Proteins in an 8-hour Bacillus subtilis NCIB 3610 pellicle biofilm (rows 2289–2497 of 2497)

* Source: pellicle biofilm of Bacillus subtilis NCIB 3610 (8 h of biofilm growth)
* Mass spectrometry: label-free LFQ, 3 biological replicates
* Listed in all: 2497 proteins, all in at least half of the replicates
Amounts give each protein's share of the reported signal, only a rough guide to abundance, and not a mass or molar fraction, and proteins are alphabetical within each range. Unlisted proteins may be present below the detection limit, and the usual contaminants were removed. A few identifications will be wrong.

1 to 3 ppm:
Gene name,Protein
abfA,Intracellular exo-alpha-(1->5)-L-arabinofuranosidase 1
acoR,Acetoin dehydrogenase operon transcriptional activator AcoR
acpS,Holo-[acyl-carrier-protein] synthase
bdbB,Disulfide bond formation protein B
bglC,Aryl-phospho-beta-D-glucosidase BglC
bsdA,HTH-type transcriptional regulator BsdA
cgeC,Protein CgeC
cotA,Laccase
cotI,Spore coat protein I
ctaA,Heme A synthase
ctaF,Cytochrome c oxidase subunit 4B
cueR,HTH-type transcriptional regulator CueR
cutR,HTH-type transcriptional repressor CutR
dacB,D-alanyl-D-alanine carboxypeptidase DacB
dacF,D-alanyl-D-alanine carboxypeptidase DacF
deoR,Deoxyribonucleoside regulator
divIC,Cell division protein DivIC
dpaA,Dipicolinate synthase subunit A
dppC,Dipeptide transport system permease protein DppC
dprA,DNA processing protein DprA
egsA,Glycerol-1-phosphate dehydrogenase [NAD(P)+]
epsH,Putative glycosyltransferase EpsH
epsL,Uncharacterized sugar transferase EpsL
estA,Lipase EstA
fadF,Probable iron-sulfur-binding oxidoreductase FadF
fatR,HTH-type transcriptional repressor FatR
fliE,Flagellar hook-basal body complex protein FliE
fliK,Probable flagellar hook-length control protein
fruR,Uncharacterized HTH-type transcriptional regulator FruR
ganS,Galactooligosaccharide-binding protein
gerM,Spore germination protein GerM
glcF,Probable glycolate oxidase iron-sulfur subunit
glnL,Transcriptional regulatory protein GlnL
guaD,Guanine deaminase
gucD,Alpha-ketoglutaric semialdehyde dehydrogenase
kimA,Potassium transporter KimA
levD,PTS system fructose-specific EIIA component
liaF,Protein LiaF
ltaS2,Lipoteichoic acid synthase 2
lytS,Sensor protein LytS
melR,HTH-type transcriptional repressor MelR
menA,"1,4-dihydroxy-2-naphthoate octaprenyltransferase"
menH,"Putative 2-succinyl-6-hydroxy-2,4-cyclohexadiene-1-carboxylate synthase"
mmgF,2-methylisocitrate lyase
mntB,Manganese transport system ATP-binding protein MntB
mtlR,Transcriptional regulator MtlR
nasC,Assimilatory nitrate reductase catalytic subunit
natA,ABC transporter ATP-binding protein NatA
nupQ,Guanosine ABC transporter permease protein NupQ
opuE,Osmoregulated proline transporter OpuE
phoA,Alkaline phosphatase 4
proH,Pyrroline-5-carboxylate reductase 1
pucD,Probable xanthine dehydrogenase subunit D
pucF,Allantoate amidohydrolase
pucL,Uric acid degradation bifunctional protein PucL
putB,Proline dehydrogenase 2
queG,Epoxyqueuosine reductase
racA,Chromosome-anchoring protein RacA
recO,DNA repair protein RecO
rocB,Protein RocB
rodA,Peptidoglycan glycosyltransferase RodA
sacA,Sucrose-6-phosphate hydrolase
safA,SpoIVD-associated factor A
satA,Streptothricin acetyltransferase A
sdpR,Transcriptional repressor SdpR
sigE,RNA polymerase sigma-E factor
skfB,Sporulation killing factor maturation protein SkfB
skfC,Sporulation-killing factor biosynthesis protein SkfC
sleB,Spore cortex-lytic enzyme
spoIID,Stage II sporulation protein D
spoIIIAH,Stage III sporulation protein AH
spoIIQ,Stage II sporulation protein Q
spoVID,Stage VI sporulation protein D
spoVT,Stage V sporulation protein T
tgl,Protein-glutamine gamma-glutamyltransferase
uppP,Undecaprenyl-diphosphatase
uptA,Undecaprenyl phosphate transporter A
xkdM,Phage-like element PBSX protein XkdM
xylB,Xylulose kinase
xynC,Glucuronoxylanase XynC
yabS,Uncharacterized protein YabS
ybbH,Uncharacterized HTH-type transcriptional regulator YbbH
ybfG,Uncharacterized protein YbfG
ybfI,Uncharacterized HTH-type transcriptional regulator YbfI
ybfN,Uncharacterized protein YbfN
ycgQ,UPF0703 protein YcgQ
yckD,Uncharacterized protein YckD
ycnB,Uncharacterized MFS-type transporter YcnB
ycxB,Uncharacterized protein YcxB
yddQ,Uncharacterized isochorismatase family protein YddQ
ydfD,Uncharacterized HTH-type transcriptional regulator YdfD
ydfH,Sensor histidine kinase YdfH
ydgC,Uncharacterized HTH-type transcriptional regulator YdgC
ydgJ,Uncharacterized HTH-type transcriptional regulator YdgJ
ydzF,Uncharacterized HTH-type transcriptional regulator YdzF
yetL,HTH-type transcriptional repressor YetL
yfhJ,Uncharacterized protein YfhJ
yfjL,Uncharacterized protein YfjL
yfjM,Uncharacterized protein YfjM
yfkC,Uncharacterized MscS family protein YfkC
yfmI,Uncharacterized MFS-type transporter YfmI
yhbD,Uncharacterized protein YhbD
yhbF,Uncharacterized protein YhbF
yhcC,Uncharacterized protein YhcC
yhcM,Uncharacterized protein YhcM
yhcY,Sensor histidine kinase YhcY
yhzC,Uncharacterized protein YhzC
yjdB,Uncharacterized protein YjdB
yknU,Uncharacterized ABC transporter ATP-binding protein YknU
ykuE,Uncharacterized metallophosphoesterase YkuE
ylxP,Uncharacterized protein YlxP
yncB,Endonuclease YncB
yndJ,Uncharacterized membrane protein YndJ
yngE,Uncharacterized carboxylase YngE
yoaF,Uncharacterized protein YoaF
yoaU,Uncharacterized HTH-type transcriptional regulator YoaU
yobS,Uncharacterized HTH-type transcriptional regulator YobS
yodT,Uncharacterized aminotransferase YodT
yokH,SPbeta prophage-derived uncharacterized protein YokH
yopS,SPbeta prophage-derived uncharacterized HTH-type transcriptional regulator YopS
yorB,SPbeta prophage-derived uncharacterized protein YorB
yoyE,Uncharacterized protein YoyE
yozB,Uncharacterized membrane protein YozB
yozG,Uncharacterized HTH-type transcriptional regulator YozG
ypmA,Uncharacterized protein YpmA
yqaC,Uncharacterized protein YqaC
yqjF,Uncharacterized protein YqjF
yrbD,Putative sodium/proton-dependent alanine carrier protein YrbD
yrpC,Glutamate racemase 2
yrvC,Uncharacterized protein YrvC
ytxO,Uncharacterized protein YtxO
yuzA,Uncharacterized membrane protein YuzA
yvbX,Uncharacterized glycosylase YvbX
yvdA,Putative carbonic anhydrase YvdA
yveK,Uncharacterized protein YveK
yvoF,Putative acetyltransferase YvoF
ywcC,Uncharacterized HTH-type transcriptional regulator YwcC
ywhC,Putative zinc metalloprotease YwhC
ywqM,Uncharacterized HTH-type transcriptional regulator YwqM
ywzG,Putative DNA-binding protein YwzG
yxaD,Uncharacterized HTH-type transcriptional regulator YxaD
yxdK,Sensor histidine kinase YxdK
yxdL,ABC transporter ATP-binding protein YxdL
yxkF,Uncharacterized protein YxkF
yyaT,Uncharacterized protein YyaT
yycJ,Exodeoxyribonuclease YycJ

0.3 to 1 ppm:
Gene,Name
accC2,Biotin carboxylase 2
acoL,Dihydrolipoyl dehydrogenase
adhR,HTH-type transcriptional regulator AdhR
ansR,HTH-type transcriptional regulator AnsR
bacE,Putative bacilysin exporter BacE
bceB,Bacitracin export permease protein BceB
capA,PGA biosynthesis protein CapA
cimH,Citrate/malate-proton symporter
cotO,Spore coat protein O
cotSA,Spore coat protein SA
cwlQ,Bifunctional muramidase/lytic transglycosylase CwlQ
dppB,Dipeptide transport system permease protein DppB
gerE,Spore germination protein GerE
glgC,Glucose-1-phosphate adenylyltransferase
licA,Lichenan-specific phosphotransferase enzyme IIA component
lrpB,HTH-type transcriptional regulator LrpB
malL,"Oligo-1,6-glucosidase 1"
nagZ,Beta-hexosaminidase
opuCB,Glycine betaine/carnitine/choline transport system permease protein OpuCB
pel,Pectate lyase
phoB,Alkaline phosphatase 3
qdoI,"Quercetin 2,3-dioxygenase"
recU,Holliday junction resolvase RecU
rfbB,"dTDP-glucose 4,6-dehydratase"
rsfA,Prespore-specific transcriptional regulator RsfA
sigG,RNA polymerase sigma-G factor
sigK,RNA polymerase sigma-K factor
spoVR,Stage V sporulation protein R
tagC,Putative major teichoic acid biosynthesis protein C
thiF,Sulfur carrier protein ThiS adenylyltransferase
thiO,Glycine oxidase
tlp,"Small, acid-soluble spore protein Tlp"
tuaG,Putative teichuronic acid biosynthesis glycosyltransferase TuaG
veg,Protein Veg
xynA,"Endo-1,4-beta-xylanase A"
ycgK,Uncharacterized HTH-type transcriptional regulator YcgK
ydbN,Uncharacterized protein YdbN
ydfB,Uncharacterized N-acetyltransferase YdfB
ydhD,Putative sporulation-specific glycosylase YdhD
yhcN,Probable spore germination lipoprotein YhcN
yjcL,Uncharacterized membrane protein YjcL
ykuO,Uncharacterized protein YkuO
ykwB,Uncharacterized N-acetyltransferase YkwB
yodL,Uncharacterized protein YodL
yodQ,Uncharacterized metallohydrolase YodQ
yqgI,Probable ABC transporter permease protein YqgI
yqjT,Uncharacterized protein YqjT
yrzA,Uncharacterized protein YrzA
ysfB,Uncharacterized protein YsfB
ytfJ,Uncharacterized spore protein YtfJ
ytlA,Putative binding protein YtlA
ytzE,Uncharacterized HTH-type transcriptional regulator YtzE
yxaL,Uncharacterized protein YxaL
yxbF,Uncharacterized HTH-type transcriptional regulator YxbF
yxiJ,Uncharacterized protein YxiJ
yxjF,Uncharacterized oxidoreductase YxjF
yybM,Uncharacterized protein YybM
yybS,Uncharacterized protein YybS

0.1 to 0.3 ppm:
Gene,Name
maeN,Na(+)-malate symporter
pucC,Probable xanthine dehydrogenase subunit C
tenI,Thiazole tautomerase
xkdN,Phage-like element PBSX protein XkdN
yqgH,Probable ABC transporter permease protein YqgH